## Homo sapiens TCHH – Trichohyalin

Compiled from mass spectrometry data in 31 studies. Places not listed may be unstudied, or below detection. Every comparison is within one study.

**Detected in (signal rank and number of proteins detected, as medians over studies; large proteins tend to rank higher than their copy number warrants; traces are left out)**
  chorionic villus	rank 75 of 680 (1 study)
  AsPC-1 cells	rank 280 of 4000 (1 study)
  hair shaft	rank 120 of 440 (1 study)
  organotypic epidermis	rank 550 of 6700 (1 study)
  tumor interstitial fluid	rank 430 of 2200 (1 study)
  sputum	rank 420 of 1800 (1 study)
  melanoma	rank 1200 of 7300 (1 study)
  H1688 cells	rank 850 of 2200 (1 study)
  adrenal gland	rank 1500 of 6300 (1 study)
  skin	rank 940 of 2300 (4 studies, 540 to 2500)
  skin organoid epidermis	rank 1800 of 7100 (1 study)
  PANC-1 and stellate cell co-culture	rank 1300 of 2200 (1 study)
  CA1 region of hippocampus	rank 2200 of 5300 (1 study)
  hippocampus	rank 2300 of 5300 (1 study)
  peripheral blood leukemia cells	rank 2400 of 5500 (1 study)
  HBEC3-KT cells	rank 2400 of 4600 (1 study)
  stratum corneum	rank 2300 of 3500 (1 study)
  trophectoderm-like cells	rank 4000 of 8600 (1 study)
  HCT116 cells	rank 3600 of 6100 (2 studies, 2900 to 4200)
  HT-29 cells	rank 3900 of 7500 (1 study)
  cerebral organoids	rank 3900 of 6100 (1 study)
  iPSC-derived neurons	rank 4500 of 6600 (1 study)
  head and neck squamous cell carcinoma tumor	rank 5600 of 9200 (1 study)
  T-REx-293 cells	rank 6100 of 8900 (1 study)

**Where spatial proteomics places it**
  nucleus	NCI-H2009 cells

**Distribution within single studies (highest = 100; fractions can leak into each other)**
  SUM185PE cells 100, HCC1937 cells 35, MDA-MB-468 cells 34, BT-549 cells 34, down to MDA-MB-231 cells 30

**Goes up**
  human HT29 colorectal cancer cells | PHD2 and GSTP1 double knockout vs control | 1.6-fold (n=3)
  human NCI-H1944 lung adenocarcinoma cells | IFN-γ (48 h) vs no IFN-γ, both with PTP4A1 siRNA | 1.4-fold (n=3)

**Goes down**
  human HMC3 microglial cells | Torin2 (24 h) vs DMSO | 1.8-fold (n=3)

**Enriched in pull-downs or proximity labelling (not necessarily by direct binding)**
  anti-FLAG pull-downs from human CHLA-266 atypical teratoid rhabdoid tumor cells | 3xFLAG-AMBRA1 pull-down vs 3xFLAG alone | 2.3-fold (n=5)
  anti-FLAG pull-downs from human CHLA-266 atypical teratoid rhabdoid tumor cells | 3xFLAG-AMBRA1 pull-down vs 3xFLAG alone, both with pevonedistat | 2-fold (n=5)

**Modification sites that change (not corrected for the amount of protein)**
  K1375 acetylation (Q07283): human HAP1 cells | HDAC3 knockout with catalytically inactive HDAC3 vs wild type | 1.7-fold higher (n=3)